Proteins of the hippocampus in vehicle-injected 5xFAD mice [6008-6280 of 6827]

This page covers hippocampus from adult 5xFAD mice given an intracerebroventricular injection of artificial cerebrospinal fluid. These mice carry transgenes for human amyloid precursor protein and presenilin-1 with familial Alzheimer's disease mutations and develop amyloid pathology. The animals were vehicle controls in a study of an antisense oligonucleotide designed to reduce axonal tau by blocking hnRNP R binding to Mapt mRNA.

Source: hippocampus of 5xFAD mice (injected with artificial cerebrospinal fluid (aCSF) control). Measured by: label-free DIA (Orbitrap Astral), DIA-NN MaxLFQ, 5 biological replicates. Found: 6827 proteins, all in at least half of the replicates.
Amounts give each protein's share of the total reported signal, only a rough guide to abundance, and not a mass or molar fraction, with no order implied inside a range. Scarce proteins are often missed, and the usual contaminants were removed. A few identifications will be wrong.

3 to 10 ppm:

| symbol | description |
| --- | --- |
| Aasdhppt | L-aminoadipate-semialdehyde dehydrogenase-phosphopantetheinyl transferase |
| Actl6b | Actin-like protein 6B |
| Adcyap1 | Pituitary adenylate cyclase-activating polypeptide |
| Adprm | Manganese-dependent ADP-ribose/CDP-alcohol diphosphatase |
| Afg3l1 | Mitochondrial inner membrane m-AAA protease component AFG3L1 |
| Agbl4 | Cytosolic carboxypeptidase 6 |
| Akap13 | A-kinase anchor protein 13 |
| Ampd2 | AMP deaminase 2 |
| Ankrd33b | Ankyrin repeat domain-containing protein 33B |
| Bcl9l | B-cell CLL/lymphoma 9-like protein |
| Bltp3b | Bridge-like lipid transfer protein family member 3B |
| Cbr2 | Carbonyl reductase [NADPH] 2 |
| Ccdc136 | Coiled-coil domain-containing protein 136 |
| Ccdc177 | Coiled-coil domain-containing protein 177 |
| Ccne1 | G1/S-specific cyclin-E1 |
| Cdc42bpa | Serine/threonine-protein kinase MRCK alpha |
| Cdh19 | Cadherin 19, type 2 |
| Chdh | Choline dehydrogenase, mitochondrial |
| Col1a2 | Collagen alpha-2(I) chain |
| Col9a3 | Collagen, type IX, alpha 3 |
| Csnk2a2 | Casein kinase II subunit alpha' |
| Ctnnbl1 | Beta-catenin-like protein 1 |
| Cyp4v2 | Cytochrome P450 4V2 |
| Dap | Death-associated protein 1 |
| Dctn4 | Dynactin subunit 4 |
| Ddx59 | Probable ATP-dependent RNA helicase DDX59 |
| Des | Desmin |
| Dis3 | Exosome complex exonuclease RRP44 |
| Dnajc25 | DnaJ homolog subfamily C member 25 |
| Dscaml1 | Cell adhesion molecule DSCAML1 |
| Dtd2 | D-aminoacyl-tRNA deacylase 2 |
| Ednrb | Endothelin receptor type B |
| Eif5b | Eukaryotic translation initiation factor 5B |
| Elavl1 | ELAV-like protein 1 |
| Eps8 | Epidermal growth factor receptor kinase substrate 8 |
| Ext2 | Exostosin-2 |
| Fam107a | Actin-associated protein FAM107A |
| Fastkd2 | FAST kinase domain-containing protein 2, mitochondrial |
| Faxc | Failed axon connections homolog |
| Fer | Tyrosine-protein kinase Fer |
| Frmpd3 | FERM and PDZ domain containing 3 |
| Galnt18 | Polypeptide N-acetylgalactosaminyltransferase 18 |
| Grk5 | G protein-coupled receptor kinase 5 |
| Grsf1 | G-rich sequence factor 1 |
| Gxylt1 | Glucoside xylosyltransferase 1 |
| H2-M3 | Histocompatibility 2, M region locus 3 |
| Hapln3 | Hyaluronan and proteoglycan link protein 3 |
| Herc3 | Hect domain and RLD 3 |
| Hrg | Histidine-rich glycoprotein |
| Igsf21 | Immunoglobulin superfamily member 21 |
| Kank2 | KN motif and ankyrin repeat domain-containing protein 2 |
| Klhdc7a | Kelch domain-containing protein 7A |
| Klhl29 | Kelch-like protein 29 |
| Lbp | Lipopolysaccharide-binding protein |
| Lmf2 | Lipase maturation factor 2 |
| Mrpl46 | Large ribosomal subunit protein mL46 |
| Mrps2 | Small ribosomal subunit protein uS2m |
| Mul1 | Mitochondrial ubiquitin ligase activator of NFKB 1 |
| Nsmf | NMDA receptor synaptonuclear signaling and neuronal migration factor |
| Pde5a | cGMP-specific 3',5'-cyclic phosphodiesterase |
| Pnkd | Probable thioesterase PNKD |
| Polr2e | DNA-directed RNA polymerases I, II, and III subunit RPABC1 |
| Prag1 | Inactive tyrosine-protein kinase PRAG1 |
| Psen1 | Presenilin-1 |
| Rasgrp1 | RAS guanyl-releasing protein 1 |
| Rbm3 | RNA-binding protein 3 |
| Rims1 | Regulating synaptic membrane exocytosis protein 1 |
| Seh1l | Nucleoporin SEH1 |
| Slc38a2 | Sodium-coupled neutral amino acid symporter 2 |
| Slfn1 | Schlafen family member 1 |
| Sntg1 | Gamma-1-syntrophin |
| Sos2 | Son of sevenless homolog 2 |
| Sox10 | Transcription factor SOX-10 |
| Stat2 | Signal transducer and activator of transcription 2 |
| Sybu | Syntabulin |
| Tacc2 | Transforming acidic coiled-coil-containing protein 2 |
| Thumpd3 | tRNA (guanine(6)-N(2))-methyltransferase THUMP3 |
| Tmem178a | Transmembrane protein 178A |
| Trappc11 | Trafficking protein particle complex subunit 11 |
| Tro | Trophinin |
| Usp31 | ubiquitinyl hydrolase 1 |
| Vip | VIP peptides |
| Wwp2 | NEDD4-like E3 ubiquitin-protein ligase WWP2 |
| Yipf2 | Protein YIPF2 |
| Zfyve9 | Zinc finger FYVE domain-containing protein |

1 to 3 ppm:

| symbol | name |
| --- | --- |
| Abca8b | ABC-type organic anion transporter ABCA8B |
| Abcb1b | ATP-dependent translocase ABCB1 |
| Acad11 | Acyl-CoA dehydrogenase family member 11 |
| Acod1 | Cis-aconitate decarboxylase |
| Adar | Double-stranded RNA-specific adenosine deaminase |
| Adat1 | tRNA-specific adenosine deaminase 1 |
| Aifm2 | Ferroptosis suppressor protein 1 |
| Akirin2 | Akirin-2 |
| Alg6 | Dolichyl pyrophosphate Man9GlcNAc2 alpha-1,3-glucosyltransferase |
| Alkbh3 | Alpha-ketoglutarate-dependent dioxygenase alkB homolog 3 |
| Alkbh7 | Alpha-ketoglutarate-dependent dioxygenase alkB homolog 7, mitochondrial |
| Ankhd1 | Ankyrin repeat and KH domain containing 1 |
| Antxr1 | Anthrax toxin receptor 1 |
| Ap5z1 | AP-5 complex subunit zeta-1 |
| Arhgap31 | Rho GTPase-activating protein 31 |
| Arvcf | Splicing regulator ARVCF |
| Atg2a | Autophagy-related protein 2 homolog A |
| Atp11b | Phospholipid-transporting ATPase IF |
| Baz1b | Tyrosine-protein kinase BAZ1B |
| Brd8 | Bromodomain-containing protein 8 |
| C1qtnf4 | Complement C1q tumor necrosis factor-related protein 4 |
| C2cd2 | C2 domain-containing protein 2 |
| Card19 | Caspase recruitment domain-containing protein 19 |
| Cav2 | Caveolin-2 |
| Cblb | E3 ubiquitin-protein ligase CBL-B |
| Ccm2 | Cerebral cavernous malformations protein 2 homolog |
| Ccnh | Cyclin-H |
| Cd36 | Platelet glycoprotein 4 |
| Cdc5l | Cell division cycle 5-like protein |
| Cdk17 | Cyclin-dependent kinase 17 |
| Cep97 | Centrosomal protein of 97 kDa |
| Chtop | Chromatin target of PRMT1 protein |
| Cnksr2 | Connector enhancer of kinase suppressor of ras 2 |
| Cntn3 | Contactin-3 |
| Cpne8 | Copine-8 |
| Ctdspl2 | CTD small phosphatase-like protein 2 |
| Cx3cr1 | CX3C chemokine receptor 1 |
| Cyct | Cytochrome c, testis-specific |
| Dbndd1 | Dysbindin domain-containing protein 1 |
| Ddx3x | ATP-dependent RNA helicase DDX3X |
| Dennd5a | DENN domain-containing protein 5A |
| Dnaaf10 | Dynein axonemal assembly factor 10 |
| Dpp8 | Dipeptidyl peptidase 8 |
| Dzip3 | E3 ubiquitin-protein ligase DZIP3 |
| Edc3 | Enhancer of mRNA-decapping protein 3 |
| Eln | Elastin |
| Eola1 | Protein EOLA1 |
| Fbxw17 | F-box and WD-40 domain protein 17 |
| Fcrl2 | Fc receptor like 2 |
| Fgd6 | FYVE, RhoGEF and PH domain-containing protein 6 |
| Fgfr2 | Fibroblast growth factor receptor 2 |
| Flrt1 | Leucine-rich repeat transmembrane protein FLRT1 |
| Frrs1 | Ferric-chelate reductase 1 |
| Gabpa | GA-binding protein alpha chain |
| Gemin6 | Gem-associated protein 6 |
| Gfpt1 | Glutamine--fructose-6-phosphate aminotransferase [isomerizing] 1 |
| Gimap4 | GTPase IMAP family member 4 |
| Gngt2 | Guanine nucleotide-binding protein G(I)/G(S)/G(O) subunit gamma-T2 |
| Gnpnat1 | Glucosamine 6-phosphate N-acetyltransferase |
| Gorasp1 | Golgi reassembly-stacking protein 1 |
| Gramd1b | Protein Aster-B |
| Gvin1 | Interferon-induced very large GTPase 1 |
| H2-Eb1 | H-2 class II histocompatibility antigen, E-S beta chain |
| Hdac1 | Histone deacetylase 1 |
| Hdac6 | Protein deacetylase HDAC6 |
| Hnrnph1 | Heterogeneous nuclear ribonucleoprotein H |
| Hook3 | Protein Hook homolog 3 |
| Hsd3b7 | 3 beta-hydroxysteroid dehydrogenase type 7 |
| Htatsf1 | 17S U2 SnRNP complex component HTATSF1 |
| Htr1f | 5-hydroxytryptamine receptor 1F |
| Hycc1 | Hyccin |
| Ifi30 | Gamma-interferon-inducible lysosomal thiol reductase |
| Ifnar2 | Interferon alpha/beta receptor 2 |
| Islr | Immunoglobulin superfamily containing leucine-rich repeat protein |
| Itga2 | Integrin alpha-2 |
| Kcnab3 | Potassium voltage-gated channel, shaker-related subfamily, beta member 3 |
| Kcnj6 | G protein-activated inward rectifier potassium channel 2 |
| Kcnq5 | Potassium voltage-gated channel subfamily KQT member 5 |
| Kin | DNA/RNA-binding protein KIN17 |
| Klhl2 | Kelch-like protein 2 |
| Kpna4 | Importin subunit alpha-3 |
| Krt8 | Keratin, type II cytoskeletal 8 |
| Lmtk2 | Serine/threonine-protein kinase LMTK2 |
| Ly9 | T-lymphocyte surface antigen Ly-9 |
| Map3k7 | Mitogen-activated protein kinase kinase kinase 7 |
| Mcub | Calcium uniporter regulatory subunit MCUb, mitochondrial |
| Mettl15 | 12S rRNA N(4)-cytidine methyltransferase METTL15 |
| Mgat3 | Beta-1,4-mannosyl-glycoprotein 4-beta-N-acetylglucosaminyltransferase |
| Mia2 | Melanoma inhibitory activity protein 2 |
| Mmp17 | Matrix metalloproteinase-17 |
| Mmp3 | Stromelysin-1 |
| Mpp7 | MAGUK p55 subfamily member 7 |
| Mta1 | Metastasis-associated protein MTA1 |
| Mtmr3 | Phosphatidylinositol-3,5-bisphosphate 3-phosphatase MTMR3 |
| Nfam1 | NFAT activation molecule 1 |
| Nipbl | Nipped-B-like protein |
| Nmes1 | Normal mucosa of esophagus-specific gene 1 protein |
| Npy5r | Neuropeptide Y receptor type 5 |
| Nrf1 | Nuclear respiratory factor 1 |
| Nrp1 | Neuropilin-1 |
| Numa1 | Nuclear mitotic apparatus protein 1 |
| Nup85 | Nuclear pore complex protein Nup85 |
| Osbpl8 | Oxysterol-binding protein-related protein 8 |
| Otud4 | OTU domain-containing protein 4 |
| Oxnad1 | Oxidoreductase NAD-binding domain-containing protein 1 |
| Pak6 | Serine/threonine-protein kinase PAK 6 |
| Pde11a | Dual 3',5'-cyclic-AMP and -GMP phosphodiesterase 11A |
| Pde9a | High affinity cGMP-specific 3',5'-cyclic phosphodiesterase 9A |
| Peak1 | Inactive tyrosine-protein kinase PEAK1 |
| Phf3 | PHD finger protein 3 |
| Pld2 | Phospholipase D2 |
| Pmvk | Phosphomevalonate kinase |
| Podxl2 | Podocalyxin-like protein 2 |
| Pomk | Protein O-mannose kinase |
| Ppfia2 | Liprin-alpha-2 |
| Ppm1k | Protein phosphatase Mn(2+)-dependent 1K |
| Ppp1r37 | Protein phosphatase 1 regulatory subunit 37 |
| Ppp4r3b | Serine/threonine-protein phosphatase 4 regulatory subunit 3B |
| Prpf3 | U4/U6 small nuclear ribonucleoprotein Prp3 |
| Prpsap1 | Phosphoribosyl pyrophosphate synthase-associated protein 1 |
| Ptp4a3 | Protein tyrosine phosphatase type IVA 3 |
| Pum2 | Pumilio homolog 2 |
| Purb | Transcriptional regulator protein Pur-beta |
| Pvr | Poliovirus receptor |
| Ranbp17 | Ran-binding protein 17 |
| Rasal2 | RAS protein activator like 2 |
| Rcor2 | REST corepressor 2 |
| Retreg1 | Reticulophagy regulator 1 |
| Rex1bd | Required for excision 1-B domain-containing protein |
| Rif1 | Telomere-associated protein RIF1 |
| Rnf128 | E3 ubiquitin-protein ligase RNF128 |
| Robo1 | Roundabout homolog 1 |
| Rpl6 | Large ribosomal subunit protein eL6 |
| Rps6kc1 | Ribosomal protein S6 kinase delta-1 |
| Rspry1 | RING finger and SPRY domain-containing protein 1 |
| Rtl8b | Protein LDOC1 |
| Rusc1 | AP-4 complex accessory subunit RUSC1 |
| Samd4a | Protein Smaug homolog 1 |
| Samd8 | Sphingomyelin synthase-related protein 1 |
| Sbno1 | Protein strawberry notch homolog 1 |
| Scin | Scinderin |
| Selenoh | Selenoprotein H |
| Senp7 | Sentrin-specific protease 7 |
| Sf3b5 | Splicing factor 3B subunit 5 |
| Sfpq | Splicing factor, proline- and glutamine-rich |
| Sfrp1 | Secreted frizzled-related protein 1 |
| Sh3bp2 | SH3 domain-binding protein 2 |
| Slc16a7 | Monocarboxylate transporter 2 |
| Slc22a12 | Solute carrier family 22 member 12 |
| Slc35b1 | Solute carrier family 35 member B1 |
| Slc41a3 | Solute carrier family 41 member 3 |
| Slc4a1ap | Solute carrier family 4 (anion exchanger), member 1, adaptor protein |
| Smap | Small acidic protein |
| Sp100 | Nuclear autoantigen Sp-100 |
| Srpk2 | SRSF protein kinase 2 |
| St14 | Suppressor of tumorigenicity 14 protein homolog |
| Sun1 | SUN domain-containing protein 1 |
| Sypl2 | Synaptophysin-like protein 2 |
| Tanc2 | Protein TANC2 |
| Tbc1d12 | TBC1 domain family member 12 |
| Tbc1d8 | TBC1 domain family member 8 |
| Tbl1x | F-box-like/WD repeat-containing protein TBL1X |
| Tdp2 | Tyrosyl-DNA phosphodiesterase 2 |
| Th | Tyrosine 3-monooxygenase |
| Tle3 | Transducin-like enhancer protein 3 |
| Tmcc2 | Transmembrane and coiled-coil domains protein 2 |
| Tmed1 | Transmembrane emp24 domain-containing protein 1 |
| Tmem201 | Transmembrane protein 201 |
| Tmtc4 | Protein O-mannosyl-transferase TMTC4 |
| Tnc | Tenascin |
| Tpst1 | Protein-tyrosine sulfotransferase 1 |
| Trhr | Thyrotropin-releasing hormone receptor |
| Trim24 | Transcription intermediary factor 1-alpha |
| Trim25 | E3 ubiquitin/ISG15 ligase TRIM25 |
| Trim32 | E3 ubiquitin-protein ligase TRIM32 |
| Ttc3 | E3 ubiquitin-protein ligase TTC3 |
| Ttc4 | Tetratricopeptide repeat protein 4 |
| Usp38 | Ubiquitin carboxyl-terminal hydrolase 38 |
| Uvrag | UV radiation resistance-associated protein |
| Vav3 | Guanine nucleotide exchange factor VAV3 |
| Wdfy4 | WD repeat- and FYVE domain-containing protein 4 |
| Whr1 | Winged helix repair factor 1 |
| Ybx3 | Y-box-binding protein 3 |
| Yipf6 | Protein YIPF6 |
| Zc3hav1 | Zinc finger CCCH-type antiviral protein 1 |
| Zdhhc14 | Palmitoyltransferase ZDHHC14 |
| Znf532 | Zinc finger protein 532 |
| Znrd2 | Protein ZNRD2 |